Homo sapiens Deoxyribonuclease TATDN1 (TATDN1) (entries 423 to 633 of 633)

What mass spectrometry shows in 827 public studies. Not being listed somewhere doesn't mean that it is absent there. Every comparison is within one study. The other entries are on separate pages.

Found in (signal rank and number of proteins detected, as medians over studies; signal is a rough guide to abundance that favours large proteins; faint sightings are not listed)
• SNU-387 cells | #3300 of 6300 (2 studies, 3000 to 3500)
• iPSC-derived macrophages | #3500 of 7200 (2 studies, 3400 to 3600)
• HL-60 cells | #3100 of 5700 (3 studies, 2600 to 3900)
• KM12L4a cells | #3100 of 5600 (1 study)
• KM12 cells | #3100 of 5500 (2 studies, 2000 to 4100)
• nasal epithelium ALI culture (Homo sapiens with Severe acute respiratory syndrome coronavirus 2) | #2700 of 4300 (1 study)
• NCI-H292 cells | #3200 of 6000 (1 study)
• thoracic aorta | #3400 of 6800 (1 study)
• DKFZ-BT66 cells | #3200 of 5700 (1 study)
• brain | #3100 of 5500 (2 studies, 1800 to 4400)
• A549-ACE2 cells | #3200 of 5700 (3 studies, 1400 to 3300)
• ChiPS4 cells | #2600 of 3900 (1 study)
• kidney cortex | #3300 of 6200 (1 study)
• Mono-Mac-6 cells | #3200 of 6000 (1 study)
• SD-1 cells | #3200 of 5700 (1 study)
• hepatocyte spheroids | #2500 of 3700 (1 study)
• HFFF2 cells (Homo sapiens with Human betaherpesvirus 5) | #3500 of 6800 (1 study)
• LM2 cells | #3600 of 7400 (1 study)
• U1 cells (Homo sapiens with Human immunodeficiency virus 1) | #3400 of 6400 (1 study)
• SU.86.86 cells | #3800 of 7900 (1 study)
• N/TERT keratinocytes | #2900 of 4700 (1 study)
• breast tumor | #2900 of 4600 (3 studies, 2100 to 3200)
• intestinal epithelial cell monolayers | #3200 of 5500 (1 study)
• NALM-6 cells | #3900 of 8100 (1 study)
• A549-ACE2 cells (Homo sapiens with Severe acute respiratory syndrome-related coronavirus) | #3200 of 5700 (1 study)
• aortic endothelial cells | #4000 of 8600 (1 study)
• HUVEC | #3500 of 6500 (5 studies, 2500 to 4200)
• brain endothelial cells | #4000 of 8500 (1 study)
• trophectoderm-like cells | #4000 of 8600 (1 study)
• pancreatic stroma | #3200 of 5300 (1 study)
• lung endothelial cells | #4000 of 8500 (1 study)
• iPSC-derived microglia | #3600 of 6700 (2 studies, 3300 to 3800)
• dermal fibroblasts | #3300 of 5800 (6 studies, 2700 to 4800)
• SK-MEL-28 cells | #4500 of 11000 (1 study)
• MEG-01 cells | #3700 of 7300 (2 studies, 3700 to 3800)
• HFFF-TERT fibroblasts (Homo sapiens with human cytomegalovirus) | #3300 of 5800 (1 study)
• patient-derived tumoroids | #3600 of 6600 (1 study)
• liver endothelial cells | #4000 of 8400 (1 study)
• WM239A cells | #3700 of 7200 (1 study)
• UT-7 cells | #3400 of 5900 (1 study)
• myotubes | #3000 of 4800 (1 study)
• kidney endothelial cells | #4100 of 8500 (1 study)
• VCaP cells | #3500 of 6300 (2 studies)
• colorectal adenoma | #3500 of 6300 (2 studies, 2900 to 4100)
• MD55A3 cells | #3900 of 7700 (1 study)
• lentoid bodies | #4100 of 8700 (1 study)
• iPSC-derived dopaminergic neurons | #4100 of 8800 (1 study)
• peripheral blood leukocytes | #2800 of 4100 (1 study)
• sperm | #3700 of 6800 (2 studies, 2700 to 4600)
• cardiac endothelial cells | #4100 of 8400 (1 study)
• induced neurons | #3900 of 7600 (3 studies, 2800 to 4700)
• monocyte-derived macrophages | #3400 of 5800 (3 studies, 2900 to 3600)
• Merkel cell carcinoma xenograft tumor (Homo sapiens with Mus musculus) | #4600 of 11000 (1 study)
• RPMI-8226 cells | #3500 of 6200 (2 studies, 2800 to 4200)
• gingival fibroblasts (Homo sapiens with Human alphaherpesvirus 1) | #3200 of 5200 (1 study)
• jejunal enterocytes | #3500 of 6200 (1 study)
• AC16 cells (Homo sapiens with Severe acute respiratory syndrome coronavirus 2) | #3000 of 4400 (1 study)
• medulloblastoma | #4000 of 7700 (2 studies, 2300 to 5700)
• bronchial epithelial cells (Homo sapiens with Severe acute respiratory syndrome coronavirus 2) | #3300 of 5400 (1 study)
• KG-1 cells | #3500 of 6000 (1 study)
• BJ-5ta cells | #3600 of 6400 (1 study)
• blood outgrowth endothelial cells | #4200 of 8300 (1 study)
• cortical organoids | #3400 of 5400 (2 studies, 3200 to 3600)
• CaOV3 cells | #3300 of 5000 (1 study)
• HEK293A cells | #3000 of 4400 (1 study)
• retinal pigment epithelium | #3900 of 7100 (1 study)
• bronchial epithelial cells | #3400 of 5500 (1 study)
• iPSC-derived endothelial cells | #3800 of 6700 (1 study)
• brain microvascular endothelial cells | #3700 of 6300 (2 studies, 3300 to 4100)
• Ishikawa cells | #3900 of 6800 (1 study)
• endothelial colony forming cells | #4300 of 8300 (1 study)
• induced hepatocytes | #3600 of 5900 (1 study)
• KYSE-270 cells | #4300 of 8300 (1 study)
• SKOV3-IP1 cells | #3700 of 6300 (1 study)
• ML-2 cells | #3600 of 5800 (1 study)
• entorhinal cortex | #3300 of 4800 (1 study)
• bronchial epithelial cells (Homo sapiens with Severe acute respiratory syndrome-related coronavirus) | #3500 of 5400 (1 study)
• iPSC-derived cardiac cells | #4000 of 6800 (1 study)
• cerebral cortex | #3600 of 5600 (3 studies, 2800 to 4300)
• perirhinal cortex | #3400 of 4900 (1 study)
• colon organoids | #4200 of 7500 (1 study)
• microglia | #4200 of 7200 (1 study)
• granulosa cells | #3700 of 5700 (1 study)
• LM3 cells | #3600 of 5300 (1 study)
• NB4 cells | #3900 of 6000 (1 study)
• adrenal gland | #4200 of 6900 (2 studies, 3600 to 4700)
• AGS cells | #3700 of 5300 (3 studies, 3500 to 4400)
• LGG275 astrocytoma cells | #3700 of 5300 (1 study)
• peripheral blood leukemia cells | #3900 of 5600 (1 study)
• LX-2 cells | #4400 of 7300 (2 studies, 3900 to 4900)
• jejunal mucosa | #4200 of 6400 (1 study)
• esophagus | #4100 of 6000 (1 study)
• pancreatic neuroendocrine neoplasm | #4400 of 7000 (1 study)
• TIG-3 cells | #4400 of 6700 (1 study)
• lung tumor | #4400 of 6600 (3 studies, 2800 to 4500)
• K029A cells | #4400 of 6600 (1 study)
• VL-17A cells | #4300 of 6100 (1 study)
• skin tumor | #4400 of 6500 (1 study)
• jejunal enteroids | #4600 of 6700 (1 study)
• BT-20 cells | #5400 of 8100 (1 study)
• COR-L24 cells | #5700 of 8500 (1 study)
• medulloblastoma tumor | #5700 of 8300 (1 study)

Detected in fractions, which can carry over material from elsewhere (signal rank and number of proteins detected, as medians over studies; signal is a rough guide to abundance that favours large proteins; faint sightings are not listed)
• COLO 205 cells, culture medium | #410 of 2200 (1 study)
• SW480 cells, culture medium | #720 of 5100 (1 study)
• LS1034 cells, culture medium | #840 of 5700 (1 study)
• pancreatic ductal adenocarcinoma cells, secretome | #760 of 3100 (1 study)
• fibroblasts, cytosol | #1100 of 6100 (1 study)
• fibroblasts, cytosol (Homo sapiens with Murine respirovirus) | #1200 of 5900 (1 study)

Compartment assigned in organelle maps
• cytosol (UniProt gives nucleus) | U2OS cells, HEK293 cells, SGBS adipocytes, SGBS preadipocytes, iPSC-CMs, A549 cells

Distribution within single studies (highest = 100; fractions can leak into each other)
• autonomic ganglia cancer cell lines 100, haematopoietic and lymphoid cancer cell lines 83, ovary cancer cell lines 66, esophagus cancer cell lines 59, down to endometrium cancer cell lines 31
• MCF7 cells 100, HCC1937 cells 93, LCC2 cells 78, SK-BR-3 cells 77, down to HCC1187 cells 45
• HCC1599 cells 100, HCC1937 cells 80, BT-549 cells 62, HCC2157 cells 57, down to MDA-MB-231 cells 41
• HT-29 cells 100, induced pluripotent stem cells 32, RKO cells 31
• T47D cells 100, MCF7 cells 65, HCC1937 cells 50, MDA-MB-415 cells 5, down to BT-20 cells 4
• ME-1 cells 100, SKM-1 cells 90, Kasumi-1 cells 64, MOLM-13 cells 58, down to NB4 cells 19
• A375 cells 100, SH-4 cells 72, RPMI-7951 cells 68, G-361 cells 35, down to SK-MEL-1 cells 14
• TT cells 100, SU.86.86 cells 53, KYSE-270 cells 38, COR-L24 cells 19
• SK-N-AS cells 100, CAL-33 cells 68, HEK293T cells 54, Jurkat cells 50
• U2OS cells 100, RPE1 cells 36, HEK293T cells 29, HCT116 cells 29
• HLE cells 100, HuH-1 cells 79, SNU-182 cells 71, HuH-6 cells 67, down to SNU-387 cells 32
• BLM cells 100, MCF7 cells 99, SK-MEL-147 cells 66, LPS141 cells 62, down to Jurkat cells 32
• Panc 10.05 cells 100, PANC-1 cells 94, AsPC-1 cells 49, SW1990 cells 34, down to MIA PaCa-2 cells 28
• HLE cells 100, HuH-1 cells 79, SNU-182 cells 70, PH5CM-LTb1 cells 67, down to SNU-387 cells 32
• NCI-H1437 cells culture medium 100, NCI-H23 cells culture medium 72, NCI-H1975 cells culture medium 42
• KURAMOCHI cells 100, NIH:OVCAR-3 cells 68, OVSAHO cells 65, ES-2 cells 35, down to CaOV3 cells 19
• NOMO-1 cells 100, K562 cells 64, MOLM-16 cells 23
• fractions of MDA-MB-231 cells: motile vesicles 100, large extracellular vesicles 72, blebbisomes 52, small extracellular vesicles 31

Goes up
• dBET6-resistant vs parental [human A1847 ovarian cancer cells]: 1.9x (n=4)
• thalidomide-degrader-resistant vs parental [human A1847 ovarian cancer cells]: 2.4x (n=4)
• BRAF-inhibitor-resistant A375R vs parental A375, both DMSO-treated [BRAF-inhibitor-resistant human A375R melanoma cells selected with PLX4032 vs human A375 melanoma cells]: 1.5x (n=4)
• SARS-CoV-2 infection (24 h) vs mock [human Calu-3 cells]: 1.7x (n=3)
• invasive carcinoma vs FOXJ1-negative epithelium [laser-microdissected epithelial cells from human fallopian tube lesions and high-grade serous carcinoma]: 1.7x (n=6)
• narciclasine (24 h) vs DMSO [human HMC3 microglial cells]: 1.6x (n=3)
• Torin2 (24 h) vs DMSO [human HMC3 microglial cells]: 1.5x (n=3)
• miR-940 overexpression vs control pre-miR transfection [human HT-1080 fibrosarcoma cells]: 1.6x (n=4)
• dengue virus 2 infection vs mock, in empty-vector control cells [human Huh7.5 hepatoma cells transduced with lentivirus]: 1.6x (n=5)
• Inflachromene (5 days) vs untreated [proliferative early-passage human IMR90 lung fibroblasts]: 1.9x (n=3)
• iPSC 201B7 vs parental dermal fibroblasts [human induced pluripotent stem cells 201B7 vs human dermal fibroblasts HDF1388 in culture]: 1.7x (n=3)
• chronic BRAF-inhibitor resistant vs parental, both DMSO-treated [human K029A melanoma cells]: 4.9x (n=3)
• hepatocellular carcinoma tumor vs adjacent non-tumor tissue [liver tissue from patients with hepatocellular carcinoma]: 2.2x (n=124)
• hepatocellular carcinoma tumor vs matched adjacent non-tumor tissue [liver tissue of hepatocellular carcinoma patients]: 1.9x (n=8)
• EZH2 inhibitor vs DMSO [human OCI-Ly18 diffuse large B cell lymphoma cells]: 1.9x (n=4)
• castration-resistant LNCaP-AI vs hormone-naive LNCaP tumours [orthotopic tumours from human LNCaP prostate cancer cells grown in the prostate of male nude mice]: 2.7x (n=3)
• differentiation for 10 days vs undifferentiated, wild type [human SH-SY5Y neuroblastoma cells]: 1.7x (n=3)
• PIK3R2 siRNA vs nonspecific siRNA [human SKOV3 ovarian cancer cells]: 1.7x (n=3)
• chronic vs acute stimulation at day 8 [in vitro stimulated primary human T cells]: 2x (n=3)
• TNF plus cycloheximide (24 h) vs before treatment [culture supernatant of human THP-1 cells]: quantified only in 24 h (n=4)

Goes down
• 22Rv1 prostate cancer cells vs benign RWPE-1 cells, both in MEM [human 22Rv1 prostate cancer cells vs human RWPE-1 benign prostate epithelial cells]: 1.7x (n=3)
• TGS1 knockdown vs control shRNA [human acute myeloid leukaemia cells]: 1.6x (n=3)
• cortical organoids (BrainPhys medium) vs undifferentiated iPSCs [10-week cortical organoids differentiated from human induced pluripotent stem cells vs human induced pluripotent stem cells (UCLiOO017-A-1 line)]: 1.9x (n=3)
• Toxoplasma gondii infection vs uninfected [cultured human cells]: quantified only in uninfected (n=6)
• STM METTL3 inhibitor vs DMSO [secreted proteins in conditioned medium of cultured human cells]: 1.3x (n=4)
• toxic epidermal necrolysis vs healthy skin [pan-cytokeratin-positive keratinocytes laser-microdissected from FFPE skin biopsies of people]: 1.6x (n=5)
• neoplastic parenchyma vs histologically healthy acinar parenchyma [microdissected parenchymal regions of pancreas from pancreatic ductal adenocarcinoma patients]: 2.4x (n=9)
• chronic heat stress 39 °C for 4 days vs 37 °C, wild type [human HEK293T cells]: 2x (n=3)
• chronic heat stress 39 °C for 4 days vs 37 °C, Hsp90β knockout [human HEK293T cells]: 1.5x (n=3)
• MG132 (from 2 h after infection) vs no MG132, in vaccinia virus infection at 12 h [human HFFF-TERT fibroblasts]: 1.3x (n=3)
• 50 µM mitragynine (24 h) vs DMSO vehicle [human HT-29 colorectal adenocarcinoma cells]: 1.6x (n=5)
• MERS-CoV infection (24 h) vs mock [human Huh7 hepatoma cells]: 1.4x (n=3)
• induced hepatocytes vs iPSCs, both control [induced hepatocytes differentiated from human iPSCs in culture vs human induced pluripotent stem cells]: 1.8x (n=5)
• Ngn2-induced neurons (18 days) vs hiPSCs [human hiPSC-derived Ngn2-induced neurons vs human hiPSCs]: 4.2x (n=2)
• 9 days of differentiation vs undifferentiated iPSCs [human iPSC-derived NGN2-induced glial-free excitatory neurons (igNeurons) differentiated from iPSCs]: 2.8x (n=3)
• day 40 neurons vs undifferentiated iPSCs [human iPSC-derived NGN2-induced glial-free excitatory neurons (igNeurons) differentiated from iPSCs]: 2.7x (n=3)
• day 7 of neuronal induction vs undifferentiated iPSCs [human iPSC-derived cells carrying doxycycline-inducible NGN2, cultured feeder-free]: 2.7x (n=3)
• day 14 of neuronal induction vs undifferentiated iPSCs [human iPSC-derived cells carrying doxycycline-inducible NGN2, cultured feeder-free]: 3.2x (n=3)
• day 7 of neuronal differentiation vs undifferentiated iPSCs [human KOLF2.1J iPSCs differentiated into neurons in culture]: 9.7x (n=5)
• day 10 of neuronal differentiation vs undifferentiated iPSCs [human KOLF2.1J iPSCs differentiated into neurons in culture]: 13x (n=5)
• day 14 of neuronal differentiation vs undifferentiated iPSCs [human KOLF2.1J iPSCs differentiated into neurons in culture]: 35x (n=5)
• day 21 of neuronal differentiation vs undifferentiated iPSCs [human KOLF2.1J iPSCs differentiated into neurons in culture]: 37x (n=5)
• day 28 of neuronal differentiation vs undifferentiated iPSCs [human KOLF2.1J iPSCs differentiated into neurons in culture]: 20x (n=5)
• day 5 vs day 0 of doxycycline-induced NGN3 differentiation [human NGN3-inducible iPSC-derived neurons (NGN3m line) differentiated in culture]: 2.6x (n=3)
• day 5 vs day 3 of doxycycline-induced NGN3 differentiation [human NGN3-inducible iPSC-derived neurons (NGN3m line) differentiated in culture]: 2.5x (n=3)
• day 4 of differentiation vs day 0 iPSCs [human Ff-I01 iPSCs differentiated into hepatocyte-like cells in 2D culture]: 1.9x (n=2)
• day 7 of differentiation vs day 0 iPSCs [human Ff-I01 iPSCs differentiated into hepatocyte-like cells in 2D culture]: 3.6x (n=3)
• day 9 of differentiation vs day 0 iPSCs [human Ff-I01 iPSCs differentiated into hepatocyte-like cells in 2D culture]: 3.6x (n=3)
• day 11 of differentiation vs day 0 iPSCs [human Ff-I01 iPSCs differentiated into hepatocyte-like cells in 2D culture]: 4.2x (n=3); this study has 3 more such comparisons
• LNCaP prostate cancer cells vs benign RWPE-1 cells, both in MEM [human LNCaP prostate cancer cells vs human RWPE-1 benign prostate epithelial cells]: 2.1x (n=3)
• day 15 of differentiation vs day 0, wild type [human LUHMES cells differentiated towards neurons in culture]: 1.9x (n=3)
• co-culture with neural progenitor cells vs spheroids alone [human MCF-7 breast cancer cells FACS-sorted from 3D spheroids]: 1.5x (n=4)
• palbociclib (7 days) vs DMSO, in serum-containing medium [human MDA-MB-231 breast cancer cells]: 1.4x (n=2)
• MDA-MB-231 triple-negative breast cancer cells vs non-tumorigenic MCF-10A cells [human MDA-MB-231 breast cancer cells vs human MCF-10A breast epithelial cells]: 8.1x (n=9)
• acinar cell carcinoma vs normal [formalin-fixed paraffin-embedded pancreas tissue from people]: 1.9x (n=9)
• pancreatoblastoma vs normal [formalin-fixed paraffin-embedded pancreas tissue from people]: 1.6x (n=9)
• PC3 prostate cancer cells vs benign RWPE-1 cells, both in MEM [human PC3 prostate cancer cells vs human RWPE-1 benign prostate epithelial cells]: 1.5x (n=3)
• day 3 vs day 0 of neuronal induction, 2D culture [human ReNcell neural stem cells differentiated into neurons]: 1.4x (n=2)
• day 8 vs day 0 of neuronal induction, 2D culture [human ReNcell neural stem cells differentiated into neurons]: 1.3x (n=2)
• palbociclib alone (enlarged) vs palbociclib plus Torin1 for 6 days [human RPE1 cells arrested in G1 with palbociclib]: 1.4x (n=3)
• retinoic acid (7 days) vs vehicle [human SH-SY5Y neuroblastoma cells]: quantified only in vehicle 7 d (n=3)
• retinoic acid in 10% FBS for 6 days vs undifferentiated [human SH-SY5Y neuroblastoma cells]: 2x (n=3)
• retinoic acid then retinoic acid plus TPA in 10% FBS for 6 days vs undifferentiated [human SH-SY5Y neuroblastoma cells]: 1.7x (n=3)
• retinoic acid in 3% FBS for 6 days vs undifferentiated [human SH-SY5Y neuroblastoma cells]: 1.7x (n=3)
• retinoic acid then retinoic acid plus TPA in 3% FBS for 6 days vs undifferentiated [human SH-SY5Y neuroblastoma cells]: 1.8x (n=3)
• IFN-γ (24 h) vs untreated control at 24 h [human U-2 OS osteosarcoma cells]: 3.2x (n=3)

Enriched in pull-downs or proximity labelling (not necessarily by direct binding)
• anti-SUMO2/3 IP vs control IgG IP, in wild-type cells [immunoprecipitates from human U2OS cells]: 5.7x (n=3)
• anti-SUMO2/3 IP vs control IgG IP, in SENP3 knockout cells [immunoprecipitates from human U2OS cells]: 4.6x (n=3)

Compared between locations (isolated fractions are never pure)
• late vs early endosomes, infected without amphotericin B [Homo sapiens A549 cells]: 1.5x higher (n=3)
• density fraction 4 (endo-lysosomal-enriched EVs) vs fraction 1 (plasma membrane-enriched EVs) [extracellular vesicles isolated by density gradient from postmortem brain tissue of individuals with Alzheimer's disease]: 1.8x lower (n=8)
• nucleus vs cytosol, resting cells [Homo sapiens CD4+ T cells]: 5x lower (n=3)
• membrane/organelle fraction vs cytosol, resting cells [Homo sapiens CD4+ T cells]: 2.3x lower (n=3)
• fibroblasts vs iPSCs [Homo sapiens]: 1.4x lower (n=3)
• nuclear fraction vs cytoplasmic fraction [Homo sapiens HEK293F cells]: quantified only in cytoplasm input (n=4)
• HLE cells vs PH5CH hepatocytes [Homo sapiens]: 1.6x higher (n=3)
• HT-29 cells vs iPSCs [Homo sapiens]: 3.1x higher (n=3)
• hiPS cells vs HEK293 cells, both carrying inducible KRAB-dCas9 [Homo sapiens]: 3x higher (n=3)
• KURAMOCHI vs CAOV3 cells [Homo sapiens]: 5.2x higher (n=6)
• MoVes vs small EVs [extracellular vesicles from human MDA-MB-231 breast cancer cells]: 3.1x higher (n=3)
• hSYN1::dTomato+ neurons vs SOX2::EGFP+ progenitors at day 40 [Homo sapiens]: 1.5x lower (n=3)
• hSYN1::dTomato+ neurons vs SOX2::EGFP+ progenitors at day 60 [Homo sapiens]: 1.4x lower (n=3)
• hSYN1::dTomato+ neurons vs SOX2::EGFP+ progenitors at day 90 [Homo sapiens]: 1.4x lower (n=3)
• ductal organoids vs exocrine tissue [Homo sapiens]: 5.2x lower (n=2)
• islets vs exocrine tissue, non-pregnant [Homo sapiens]: 2.3x lower (n=6)